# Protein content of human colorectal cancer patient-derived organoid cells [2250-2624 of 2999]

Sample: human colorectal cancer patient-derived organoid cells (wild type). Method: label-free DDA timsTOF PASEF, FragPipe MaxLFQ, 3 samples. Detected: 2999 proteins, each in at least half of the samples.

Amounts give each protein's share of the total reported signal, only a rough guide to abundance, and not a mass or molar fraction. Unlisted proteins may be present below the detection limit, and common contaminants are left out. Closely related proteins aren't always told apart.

| Rank | Gene name | Description | Abundance (ppm) |
| --- | --- | --- | --- |
| 2250 | RBM10 | RNA-binding protein 10 | 83 |
| 2251 | ZYX | Zyxin | 83 |
| 2252 | RER1 | Protein RER1 | 83 |
| 2253 | ABHD12 | Lysophosphatidylserine lipase ABHD12 | 83 |
| 2254 | TNPO2 | Transportin-2 | 83 |
| 2255 | CASP6 | Caspase-6 | 83 |
| 2256 | MRPS5 | Small ribosomal subunit protein uS5m | 83 |
| 2257 | NUP50 | Nuclear pore complex protein Nup50 | 83 |
| 2258 | PML | Protein PML | 83 |
| 2259 | MRPS9 | Small ribosomal subunit protein uS9m | 83 |
| 2260 | LIPA | Lysosomal acid lipase/cholesteryl ester hydrolase | 83 |
| 2261 | PRRC2A | Protein PRRC2A | 83 |
| 2262 | MRE11 | Double-strand break repair protein MRE11 | 83 |
| 2263 | WDR11 | WD repeat-containing protein 11 | 83 |
| 2264 | PPP4C | Serine/threonine-protein phosphatase 4 catalytic subunit | 83 |
| 2265 | SMPD4 | Sphingomyelin phosphodiesterase 4 | 83 |
| 2266 | BZW2 | eIF5-mimic protein 1 | 82 |
| 2267 | CDS2 | Phosphatidate cytidylyltransferase 2 | 82 |
| 2268 | CDC42BPA | Serine/threonine-protein kinase MRCK alpha | 82 |
| 2269 | CAPN7 | Calpain-7 | 82 |
| 2270 | DNAJC7 | DnaJ homolog subfamily C member 7 | 82 |
| 2271 | GSTM3 | Glutathione S-transferase Mu 3 | 82 |
| 2272 | PRPF38B | Pre-mRNA-splicing factor 38B | 82 |
| 2273 | EXOC6 | Exocyst complex component 6 | 82 |
| 2274 | ARHGEF7 | Rho guanine nucleotide exchange factor 7 | 82 |
| 2275 | DPP4 | Dipeptidyl peptidase 4 | 82 |
| 2276 | INPP1 | Inositol polyphosphate 1-phosphatase | 82 |
| 2277 | DCP1A | mRNA-decapping enzyme 1A | 82 |
| 2278 | SMAD4 | Mothers against decapentaplegic homolog 4 | 82 |
| 2279 | RP2 | Protein XRP2 | 82 |
| 2280 | IVD | Isovaleryl-CoA dehydrogenase, mitochondrial | 82 |
| 2281 | STX4 | Syntaxin-4 | 82 |
| 2282 | SCRIB | Protein scribble homolog | 82 |
| 2283 | TBL3 | Transducin beta-like protein 3 | 82 |
| 2284 | SCOC | Short coiled-coil protein | 82 |
| 2285 | FKBP9 | Peptidyl-prolyl cis-trans isomerase FKBP9 | 82 |
| 2286 | ZNF638 | Zinc finger protein 638 | 82 |
| 2287 | MRPL1 | Large ribosomal subunit protein uL1m | 82 |
| 2288 | TOMM34 | Mitochondrial import receptor subunit TOM34 | 82 |
| 2289 | SMCHD1 | Structural maintenance of chromosomes flexible hinge domain-containing protein 1 | 82 |
| 2290 | KLC4 | Kinesin light chain 4 | 81 |
| 2291 | CIB1 | Calcium and integrin-binding protein 1 | 81 |
| 2292 | PPAN | Suppressor of SWI4 1 homolog | 81 |
| 2293 | TMA16 | Translation machinery-associated protein 16 | 81 |
| 2294 | PPIL4 | Peptidyl-prolyl cis-trans isomerase-like 4 | 81 |
| 2295 | DLG1 | Disks large homolog 1 | 81 |
| 2296 | YTHDC2 | 3'-5' RNA helicase YTHDC2 | 81 |
| 2297 | NDUFV3 | NADH dehydrogenase [ubiquinone] flavoprotein 3, mitochondrial | 81 |
| 2298 | MAGED2 | Melanoma-associated antigen D2 | 81 |
| 2299 | HCCS | Holocytochrome c-type synthase | 81 |
| 2300 | NOL10 | Nucleolar protein 10 | 81 |
| 2301 | ETFDH | Electron transfer flavoprotein-ubiquinone oxidoreductase, mitochondrial | 81 |
| 2302 | MYCBP | c-Myc-binding protein | 81 |
| 2303 | MRPS16 | Small ribosomal subunit protein bS16m | 81 |
| 2304 | CDK4 | Cyclin-dependent kinase 4 | 81 |
| 2305 | DECR1 | 2,4-dienoyl-CoA reductase [(3E)-enoyl-CoA-producing], mitochondrial | 81 |
| 2306 | ATP2A3 | Sarcoplasmic/endoplasmic reticulum calcium ATPase 3 | 80 |
| 2307 | PLRG1 | Pleiotropic regulator 1 | 80 |
| 2308 | DENND4C | DENN domain-containing protein 4C | 80 |
| 2309 | DGLUCY | D-glutamate cyclase, mitochondrial | 80 |
| 2310 | NDUFA12 | NADH dehydrogenase [ubiquinone] 1 alpha subcomplex subunit 12 | 80 |
| 2311 | SDCBP | Syntenin-1 | 80 |
| 2312 | LAMB3 | Laminin subunit beta-3 | 80 |
| 2313 | PDLIM7 | PDZ and LIM domain protein 7 | 80 |
| 2314 | KLK10 | Kallikrein-10 | 80 |
| 2315 | TMED3 | Transmembrane emp24 domain-containing protein 3 | 80 |
| 2316 | COA6 | Cytochrome c oxidase assembly factor 6 homolog | 80 |
| 2317 | ARL3 | ADP-ribosylation factor-like protein 3 | 79 |
| 2318 | DOCK9 | Dedicator of cytokinesis protein 9 | 79 |
| 2319 | MRPS25 | Small ribosomal subunit protein mS25 | 79 |
| 2320 | KDELR2 | ER lumen protein-retaining receptor 2 | 79 |
| 2321 | PCK2 | Phosphoenolpyruvate carboxykinase [GTP], mitochondrial | 79 |
| 2322 | SIN3A | Paired amphipathic helix protein Sin3a | 79 |
| 2323 | VAT1 | Synaptic vesicle membrane protein VAT-1 homolog | 79 |
| 2324 | NEDD1 | Protein NEDD1 | 79 |
| 2325 | SNTB1 | Beta-1-syntrophin | 79 |
| 2326 | FLOT2 | Flotillin-2 | 79 |
| 2327 | PIP4K2B | Phosphatidylinositol 5-phosphate 4-kinase type-2 beta | 79 |
| 2328 | SUPV3L1 | ATP-dependent RNA helicase SUPV3L1, mitochondrial | 79 |
| 2329 | PCYT1A | Choline-phosphate cytidylyltransferase A | 79 |
| 2330 | PRRC1 | Protein PRRC1 | 79 |
| 2331 | TMEM165 | Putative divalent cation/proton antiporter TMEM165 | 79 |
| 2332 | ACBD5 | Acyl-CoA-binding domain-containing protein 5 | 78 |
| 2333 | ACTR1B | Beta-centractin | 78 |
| 2334 | WASHC5 | WASH complex subunit 5 | 78 |
| 2335 | ARHGEF10L | Rho guanine nucleotide exchange factor 10-like protein | 78 |
| 2336 | PES1 | Pescadillo homolog | 78 |
| 2337 | BRD4 | Bromodomain-containing protein 4 | 78 |
| 2338 | SUGP2 | SURP and G-patch domain-containing protein 2 | 78 |
| 2339 | SEC62 | Translocation protein SEC62 | 78 |
| 2340 | GTF3C1 | General transcription factor 3C polypeptide 1 | 78 |
| 2341 | LARP1 | La-related protein 1 | 78 |
| 2342 | QSOX2 | Sulfhydryl oxidase 2 | 78 |
| 2343 | CCDC97 | Coiled-coil domain-containing protein 97 | 78 |
| 2344 | HEATR1 | HEAT repeat-containing protein 1 | 78 |
| 2345 | RAB5C | Ras-related protein Rab-5C | 78 |
| 2346 | XPNPEP3 | Xaa-Pro aminopeptidase 3 | 78 |
| 2347 | MARCKSL1 | MARCKS-related protein | 78 |
| 2348 | MMS19 | MMS19 nucleotide excision repair protein homolog | 77 |
| 2349 | NAXD | ATP-dependent (S)-NAD(P)H-hydrate dehydratase | 77 |
| 2350 | NUP85 | Nuclear pore complex protein Nup85 | 77 |
| 2351 | SELENOF | Selenoprotein F | 77 |
| 2352 | KDM3B | Lysine-specific demethylase 3B | 77 |
| 2353 | EXOC7 | Exocyst complex component 7 | 77 |
| 2354 | GUK1 | Guanylate kinase | 77 |
| 2355 | MECP2 | Methyl-CpG-binding protein 2 | 77 |
| 2356 | EMG1 | Ribosomal RNA small subunit methyltransferase NEP1 | 77 |
| 2357 | CLPP | ATP-dependent Clp protease proteolytic subunit, mitochondrial | 77 |
| 2358 | TOR1AIP2 | Torsin-1A-interacting protein 2 | 77 |
| 2359 | UFC1 | Ubiquitin-fold modifier-conjugating enzyme 1 | 77 |
| 2360 | DDX54 | ATP-dependent RNA helicase DDX54 | 77 |
| 2361 | SSR3 | Translocon-associated protein subunit gamma | 77 |
| 2362 | TBK1 | Serine/threonine-protein kinase TBK1 | 77 |
| 2363 | MYO1C | Unconventional myosin-Ic | 77 |
| 2364 | MARK2 | Serine/threonine-protein kinase MARK2 | 77 |
| 2365 | NRP1 | Neuropilin-1 | 77 |
| 2366 | PPP2R5E | Serine/threonine-protein phosphatase 2A 56 kDa regulatory subunit epsilon isoform | 76 |
| 2367 | ATG5 | Autophagy protein 5 | 76 |
| 2368 | NFXL1 | NF-X1-type zinc finger protein NFXL1 | 76 |
| 2369 | DOCK5 | Dedicator of cytokinesis protein 5 | 76 |
| 2370 | ARFGEF2 | Brefeldin A-inhibited guanine nucleotide-exchange protein 2 | 76 |
| 2371 | PFKFB2 | 6-phosphofructo-2-kinase/fructose-2,6-bisphosphatase 2 | 76 |
| 2372 | MSLN | Mesothelin | 76 |
| 2373 | EHHADH | Peroxisomal bifunctional enzyme | 76 |
| 2374 | CSTF3 | Cleavage stimulation factor subunit 3 | 76 |
| 2375 | DDX19B | ATP-dependent RNA helicase DDX19B | 76 |
| 2376 | RRP9 | U3 small nucleolar RNA-interacting protein 2 | 76 |
| 2377 | SRPRA | Signal recognition particle receptor subunit alpha | 76 |
| 2378 | TAF15 | TATA-binding protein-associated factor 2N | 76 |
| 2379 | MTOR | Serine/threonine-protein kinase mTOR | 76 |
| 2380 | IGF2BP2 | Insulin-like growth factor 2 mRNA-binding protein 2 | 75 |
| 2381 | MGLL | Monoglyceride lipase | 75 |
| 2382 | MRPL14 | Large ribosomal subunit protein uL14m | 75 |
| 2383 | OSBPL8 | Oxysterol-binding protein-related protein 8 | 75 |
| 2384 | MTM1 | Myotubularin | 75 |
| 2385 | BCL2L13 | Bcl-2-like protein 13 | 75 |
| 2386 | TBC1D24 | TBC1 domain family member 24 | 75 |
| 2387 | MAPK13 | Mitogen-activated protein kinase 13 | 75 |
| 2388 | BET1L | BET1-like protein | 75 |
| 2389 | RBBP6 | E3 ubiquitin-protein ligase RBBP6 | 75 |
| 2390 | GIPC1 | PDZ domain-containing protein GIPC1 | 75 |
| 2391 | CSTF2 | Cleavage stimulation factor subunit 2 | 75 |
| 2392 | RTCA | RNA 3'-terminal phosphate cyclase | 75 |
| 2393 | VPS4B | Vacuolar protein sorting-associated protein 4B | 75 |
| 2394 | MRPL48 | Large ribosomal subunit protein mL48 | 75 |
| 2395 | RDH14 | Retinol dehydrogenase 14 | 75 |
| 2396 | KIF21A | Kinesin-like protein KIF21A | 74 |
| 2397 | DDX42 | ATP-dependent RNA helicase DDX42 | 74 |
| 2398 | COG6 | Conserved oligomeric Golgi complex subunit 6 | 74 |
| 2399 | EHD4 | EH domain-containing protein 4 | 74 |
| 2400 | LYPLAL1 | Lysophospholipase-like protein 1 | 74 |
| 2401 | GYS1 | Glycogen [starch] synthase, muscle | 74 |
| 2402 | PRPSAP1 | Phosphoribosyl pyrophosphate synthase-associated protein 1 | 74 |
| 2403 | SEPTIN8 | Septin-8 | 74 |
| 2404 | NUP88 | Nuclear pore complex protein Nup88 | 74 |
| 2405 | SEPHS1 | Selenide, water dikinase 1 | 74 |
| 2406 | EIF3F | Eukaryotic translation initiation factor 3 subunit F | 74 |
| 2407 | UBTF | Nucleolar transcription factor 1 | 74 |
| 2408 | PROS1 | Vitamin K-dependent protein S | 74 |
| 2409 | TSNAX | Translin-associated protein X | 73 |
| 2410 | ZMPSTE24 | CAAX prenyl protease 1 homolog | 73 |
| 2411 | BCKDHB | 2-oxoisovalerate dehydrogenase subunit beta, mitochondrial | 73 |
| 2412 | AFG2A | ATPase family gene 2 protein homolog A | 73 |
| 2413 | CHERP | Calcium homeostasis endoplasmic reticulum protein | 73 |
| 2414 | SPCS2 | Signal peptidase complex subunit 2 | 73 |
| 2415 | BICDL2 | BICD family-like cargo adapter 2 | 73 |
| 2416 | NAGK | N-acetyl-D-glucosamine kinase | 73 |
| 2417 | VPS4A | Vacuolar protein sorting-associated protein 4A | 73 |
| 2418 | PPCS | Phosphopantothenate--cysteine ligase | 73 |
| 2419 | TIMP1 | Metalloproteinase inhibitor 1 | 73 |
| 2420 | AASDHPPT | L-aminoadipate-semialdehyde dehydrogenase-phosphopantetheinyl transferase | 73 |
| 2421 | THOC7 | THO complex subunit 7 | 73 |
| 2422 | ELMOD2 | ELMO domain-containing protein 2 | 73 |
| 2423 | ARHGAP27 | Rho GTPase-activating protein 27 | 73 |
| 2424 | IL1RN | Interleukin-1 receptor antagonist protein | 73 |
| 2425 | CAMK2G | Calcium/calmodulin-dependent protein kinase type II subunit gamma | 73 |
| 2426 | SBF1 | Myotubularin-related protein 5 | 73 |
| 2427 | PUM2 | Pumilio homolog 2 | 73 |
| 2428 | NDUFB5 | NADH dehydrogenase [ubiquinone] 1 beta subcomplex subunit 5, mitochondrial | 73 |
| 2429 | ENAH | Protein enabled homolog | 73 |
| 2430 | TUBGCP2 | Gamma-tubulin complex component 2 | 73 |
| 2431 | ALDH6A1 | Methylmalonate-semialdehyde/malonate-semialdehyde dehydrogenase [acylating], mitochondrial | 73 |
| 2432 | ATP6V0A1 | V-type proton ATPase 116 kDa subunit a 1 | 73 |
| 2433 | ARHGAP18 | Rho GTPase-activating protein 18 | 73 |
| 2434 | DNAJC13 | DnaJ homolog subfamily C member 13 | 73 |
| 2435 | STAG1 | Cohesin subunit SA-1 | 73 |
| 2436 | PPP1CA | Serine/threonine-protein phosphatase PP1-alpha catalytic subunit | 72 |
| 2437 | CDC40 | Pre-mRNA-processing factor 17 | 72 |
| 2438 | DENR | Density-regulated protein | 72 |
| 2439 | MRPL50 | Large ribosomal subunit protein mL50 | 72 |
| 2440 | COG7 | Conserved oligomeric Golgi complex subunit 7 | 72 |
| 2441 | DDB2 | DNA damage-binding protein 2 | 72 |
| 2442 | GNA11 | Guanine nucleotide-binding protein subunit alpha-11 | 72 |
| 2443 | DTNBP1 | Dysbindin | 72 |
| 2444 | CARM1 | Histone-arginine methyltransferase CARM1 | 72 |
| 2445 | F11R | Junctional adhesion molecule A | 72 |
| 2446 | APAF1 | Apoptotic protease-activating factor 1 | 72 |
| 2447 | ARMC1 | Armadillo repeat-containing protein 1 | 71 |
| 2448 | ADAM9 | Disintegrin and metalloproteinase domain-containing protein 9 | 71 |
| 2449 | PAK4 | Serine/threonine-protein kinase PAK 4 | 71 |
| 2450 | FUT8 | Alpha-(1,6)-fucosyltransferase | 71 |
| 2451 | RAB3GAP1 | Rab3 GTPase-activating protein catalytic subunit | 71 |
| 2452 | TMEM209 | Transmembrane protein 209 | 71 |
| 2453 | ASL | Argininosuccinate lyase | 71 |
| 2454 | MAX | Protein max | 71 |
| 2455 | SEMA4B | Semaphorin-4B | 71 |
| 2456 | SEL1L | Protein sel-1 homolog 1 | 71 |
| 2457 | CDC5L | Cell division cycle 5-like protein | 71 |
| 2458 | CLCC1 | Chloride channel CLIC-like protein 1 | 71 |
| 2459 | SEC11A | Signal peptidase complex catalytic subunit SEC11A | 71 |
| 2460 | ATP13A1 | Endoplasmic reticulum transmembrane helix translocase | 70 |
| 2461 | B3GALT5 | Beta-1,3-galactosyltransferase 5 | 70 |
| 2462 | SCAF8 | SR-related and CTD-associated factor 8 | 70 |
| 2463 | HS1BP3 | HCLS1-binding protein 3 | 70 |
| 2464 | KDELR1 | ER lumen protein-retaining receptor 1 | 70 |
| 2465 | CDA | Cytidine deaminase | 70 |
| 2466 | NDUFB6 | NADH dehydrogenase [ubiquinone] 1 beta subcomplex subunit 6 | 70 |
| 2467 | KYNU | Kynureninase | 70 |
| 2468 | PUM1 | Pumilio homolog 1 | 70 |
| 2469 | SMC4 | Structural maintenance of chromosomes protein 4 | 70 |
| 2470 | CHDH | Choline dehydrogenase, mitochondrial | 70 |
| 2471 | STX12 | Syntaxin-12 | 69 |
| 2472 | ZMYND8 | MYND-type zinc finger-containing chromatin reader ZMYND8 | 69 |
| 2473 | RAB5A | Ras-related protein Rab-5A | 69 |
| 2474 | HERC4 | Probable E3 ubiquitin-protein ligase HERC4 | 69 |
| 2475 | VPS16 | Vacuolar protein sorting-associated protein 16 homolog | 69 |
| 2476 | XRCC1 | DNA repair protein XRCC1 | 69 |
| 2477 | VTA1 | Vacuolar protein sorting-associated protein VTA1 homolog | 69 |
| 2478 | SLC35A3 | UDP-N-acetylglucosamine transporter | 69 |
| 2479 | CHAMP1 | Chromosome alignment-maintaining phosphoprotein 1 | 69 |
| 2480 | ATP5ME | ATP synthase F(0) complex subunit e, mitochondrial | 69 |
| 2481 | ARIH2 | E3 ubiquitin-protein ligase ARIH2 | 69 |
| 2482 | EPB41L5 | Band 4.1-like protein 5 | 69 |
| 2483 | TFCP2 | Alpha-globin transcription factor CP2 | 69 |
| 2484 | DOCK7 | Dedicator of cytokinesis protein 7 | 69 |
| 2485 | ABCC1 | Multidrug resistance-associated protein 1 | 69 |
| 2486 | PRKCD | Protein kinase C delta type | 69 |
| 2487 | MTDH | Protein LYRIC | 69 |
| 2488 | RPF2 | Ribosome production factor 2 homolog | 68 |
| 2489 | PALD1 | Paladin | 68 |
| 2490 | PRXL2B | Prostamide/prostaglandin F synthase | 68 |
| 2491 | ETNK1 | Ethanolamine kinase 1 | 68 |
| 2492 | ASAP2 | Arf-GAP with SH3 domain, ANK repeat and PH domain-containing protein 2 | 68 |
| 2493 | PPP1R14B | Protein phosphatase 1 regulatory subunit 14B | 68 |
| 2494 | EPS15L1 | Epidermal growth factor receptor substrate 15-like 1 | 68 |
| 2495 | C2CD2 | C2 domain-containing protein 2 | 68 |
| 2496 | MICU1 | Calcium uptake protein 1, mitochondrial | 68 |
| 2497 | SUPT5H | Transcription elongation factor SPT5 | 68 |
| 2498 | GSK3B | Glycogen synthase kinase-3 beta | 68 |
| 2499 | AP3S1 | AP-3 complex subunit sigma-1 | 68 |
| 2500 | THOC6 | THO complex subunit 6 | 67 |
| 2501 | RASA1 | Ras GTPase-activating protein 1 | 67 |
| 2502 | TTC9C | Tetratricopeptide repeat protein 9C | 67 |
| 2503 | CUL2 | Cullin-2 | 67 |
| 2504 | SLC25A6 | ADP/ATP translocase 3 | 67 |
| 2505 | TSR1 | Pre-rRNA-processing protein TSR1 homolog | 67 |
| 2506 | CLPX | ATP-dependent clpX-like chaperone, mitochondrial | 67 |
| 2507 | MPC2 | Mitochondrial pyruvate carrier 2 | 67 |
| 2508 | WTAP | Pre-mRNA-splicing regulator WTAP | 67 |
| 2509 | TRIP13 | Pachytene checkpoint protein 2 homolog | 67 |
| 2510 | QTRT2 | Queuine tRNA-ribosyltransferase accessory subunit 2 | 67 |
| 2511 | NOP2 | 28S rRNA (cytosine(4447)-C(5))-methyltransferase | 67 |
| 2512 | PDCD11 | Protein RRP5 homolog | 67 |
| 2513 | ITGA3 | Integrin alpha-3 | 66 |
| 2514 | SCFD1 | Sec1 family domain-containing protein 1 | 66 |
| 2515 | LZTFL1 | Leucine zipper transcription factor-like protein 1 | 66 |
| 2516 | RHOF | Rho-related GTP-binding protein RhoF | 66 |
| 2517 | FCSK | L-fucose kinase | 66 |
| 2518 | LRPAP1 | Alpha-2-macroglobulin receptor-associated protein | 66 |
| 2519 | HS2ST1 | Heparan sulfate 2-O-sulfotransferase 1 | 66 |
| 2520 | MIA2 | Melanoma inhibitory activity protein 2 | 66 |
| 2521 | GBF1 | Golgi-specific brefeldin A-resistance guanine nucleotide exchange factor 1 | 66 |
| 2522 | SNRPE | Small nuclear ribonucleoprotein E | 66 |
| 2523 | NUB1 | NEDD8 ultimate buster 1 | 66 |
| 2524 | HID1 | Protein HID1 | 66 |
| 2525 | MRPL42 | Large ribosomal subunit protein mL42 | 66 |
| 2526 | LHPP | Phospholysine phosphohistidine inorganic pyrophosphate phosphatase | 66 |
| 2527 | SCIN | Scinderin | 66 |
| 2528 | DCTN4 | Dynactin subunit 4 | 65 |
| 2529 | LYRM7 | Complex III assembly factor LYRM7 | 65 |
| 2530 | CRLF3 | Cytokine receptor-like factor 3 | 65 |
| 2531 | NOL6 | Nucleolar protein 6 | 64 |
| 2532 | MRPL3 | Large ribosomal subunit protein uL3m | 64 |
| 2533 | BAG3 | BAG family molecular chaperone regulator 3 | 64 |
| 2534 | RPL35 | Large ribosomal subunit protein uL29 | 64 |
| 2535 | USP15 | Ubiquitin carboxyl-terminal hydrolase 15 | 64 |
| 2536 | PTER | N-acetyltaurine hydrolase | 64 |
| 2537 | SMARCD2 | SWI/SNF-related matrix-associated actin-dependent regulator of chromatin subfamily D member 2 | 64 |
| 2538 | RBM42 | RNA-binding protein 42 | 64 |
| 2539 | MSH2 | DNA mismatch repair protein Msh2 | 64 |
| 2540 | FAM169A | Soluble lamin-associated protein of 75 kDa | 64 |
| 2541 | PURA | Transcriptional activator protein Pur-alpha | 64 |
| 2542 | NEK7 | Serine/threonine-protein kinase Nek7 | 64 |
| 2543 | ATL2 | Atlastin-2 | 64 |
| 2544 | WDR77 | Methylosome protein WDR77 | 64 |
| 2545 | CYP2S1 | Cytochrome P450 2S1 | 64 |
| 2546 | IK | Protein Red | 64 |
| 2547 | NDUFAF2 | NADH dehydrogenase [ubiquinone] 1 alpha subcomplex assembly factor 2 | 63 |
| 2548 | UBP1 | Upstream-binding protein 1 | 63 |
| 2549 | UBE2Z | Ubiquitin-conjugating enzyme E2 Z | 63 |
| 2550 | TP53I3 | Quinone oxidoreductase PIG3 | 63 |
| 2551 | ALKBH5 | RNA demethylase ALKBH5 | 63 |
| 2552 | PLEKHA1 | Pleckstrin homology domain-containing family A member 1 | 63 |
| 2553 | ANKRD28 | Serine/threonine-protein phosphatase 6 regulatory ankyrin repeat subunit A | 63 |
| 2554 | FAS | Tumor necrosis factor receptor superfamily member 6 | 63 |
| 2555 | ZFPL1 | Zinc finger protein-like 1 | 63 |
| 2556 | NDUFV2 | NADH dehydrogenase [ubiquinone] flavoprotein 2, mitochondrial | 63 |
| 2557 | TOR4A | Torsin-4A | 62 |
| 2558 | NUDCD1 | NudC domain-containing protein 1 | 62 |
| 2559 | STK38L | Serine/threonine-protein kinase 38-like | 62 |
| 2560 | CTR9 | RNA polymerase-associated protein CTR9 homolog | 62 |
| 2561 | MTIF3 | Translation initiation factor IF-3, mitochondrial | 62 |
| 2562 | CTCF | Transcriptional repressor CTCF | 62 |
| 2563 | PPP5C | Serine/threonine-protein phosphatase 5 | 62 |
| 2564 | INTS3 | Integrator complex subunit 3 | 62 |
| 2565 | BCAP29 | B-cell receptor-associated protein 29 | 62 |
| 2566 | HIP1R | Huntingtin-interacting protein 1-related protein | 62 |
| 2567 | NCAPH | Condensin complex subunit 2 | 62 |
| 2568 | ST14 | Suppressor of tumorigenicity 14 protein | 62 |
| 2569 | ECPAS | Proteasome adapter and scaffold protein ECM29 | 62 |
| 2570 | PLAA | Phospholipase A-2-activating protein | 62 |
| 2571 | FAM98A | Protein FAM98A | 62 |
| 2572 | STK38 | Serine/threonine-protein kinase 38 | 62 |
| 2573 | GOLGA2 | Golgin subfamily A member 2 | 61 |
| 2574 | RABGAP1L | Rab GTPase-activating protein 1-like, isoform 10 | 61 |
| 2575 | SLFN5 | Schlafen family member 5 | 61 |
| 2576 | PABIR2 | PABIR family member 2 | 61 |
| 2577 | DNAJC2 | DnaJ homolog subfamily C member 2 | 61 |
| 2578 | DPP7 | Dipeptidyl peptidase 2 | 61 |
| 2579 | AGL | Glycogen debranching enzyme | 61 |
| 2580 | PAXX | Protein PAXX | 61 |
| 2581 | RNF20 | E3 ubiquitin-protein ligase BRE1A | 61 |
| 2582 | SDSL | Serine dehydratase-like | 61 |
| 2583 | SLMAP | Sarcolemmal membrane-associated protein | 61 |
| 2584 | KCTD5 | BTB/POZ domain-containing protein KCTD5 | 61 |
| 2585 | APLP2 | Amyloid beta precursor like protein 2 | 61 |
| 2586 | CHP1 | Calcineurin B homologous protein 1 | 61 |
| 2587 | ASPSCR1 | Tether containing UBX domain for GLUT4 | 60 |
| 2588 | SH2D3A | SH2 domain-containing protein 3A | 60 |
| 2589 | FHIP2A | FHF complex subunit HOOK interacting protein 2A | 60 |
| 2590 | MINPP1 | Multiple inositol polyphosphate phosphatase 1 | 60 |
| 2591 | SNX4 | Sorting nexin-4 | 60 |
| 2592 | SCAF4 | SR-related and CTD-associated factor 4 | 60 |
| 2593 | UBE4B | Ubiquitin conjugation factor E4 B | 60 |
| 2594 | ESF1 | ESF1 homolog | 60 |
| 2595 | BLVRA | Biliverdin reductase A | 60 |
| 2596 | MT-CO3 | Cytochrome c oxidase subunit 3 | 60 |
| 2597 | IGBP1 | Immunoglobulin-binding protein 1 | 59 |
| 2598 | SEC24D | Protein transport protein Sec24D | 59 |
| 2599 | AJUBA | LIM domain-containing protein ajuba | 59 |
| 2600 | NUP188 | Nucleoporin NUP188 | 59 |
| 2601 | SH2D4A | SH2 domain-containing protein 4A | 59 |
| 2602 | NECTIN1 | Nectin-1 | 59 |
| 2603 | TACC2 | Transforming acidic coiled-coil-containing protein 2 | 59 |
| 2604 | PDE12 | 2',5'-phosphodiesterase 12 | 59 |
| 2605 | ZNF622 | Cytoplasmic 60S subunit biogenesis factor ZNF622 | 59 |
| 2606 | WRNIP1 | ATPase WRNIP1 | 59 |
| 2607 | ADAP1 | Arf-GAP with dual PH domain-containing protein 1 | 59 |
| 2608 | SDE2 | Splicing regulator SDE2 | 59 |
| 2609 | MLYCD | Malonyl-CoA decarboxylase, mitochondrial | 59 |
| 2610 | SEC16A | Protein transport protein Sec16A | 58 |
| 2611 | RETSAT | All-trans-retinol 13,14-reductase | 58 |
| 2612 | AP1G1 | AP-1 complex subunit gamma-1 | 58 |
| 2613 | EXOC2 | Exocyst complex component 2 | 58 |
| 2614 | PPFIA1 | Liprin-alpha-1 | 58 |
| 2615 | POLR1B | DNA-directed RNA polymerase I subunit RPA2 | 58 |
| 2616 | ERLEC1 | Endoplasmic reticulum lectin 1 | 58 |
| 2617 | ENGASE | Cytosolic endo-beta-N-acetylglucosaminidase | 58 |
| 2618 | FIS1 | Mitochondrial fission 1 protein | 57 |
| 2619 | HDAC4 | Histone deacetylase 4 | 57 |
| 2620 | RRP15 | RRP15-like protein | 57 |
| 2621 | UBA5 | Ubiquitin-like modifier-activating enzyme 5 | 57 |
| 2622 | RAVER1 | Ribonucleoprotein PTB-binding 1 | 57 |
| 2623 | COG5 | Conserved oligomeric Golgi complex subunit 5 | 57 |
| 2624 | ECE1 | Endothelin-converting enzyme 1 | 57 |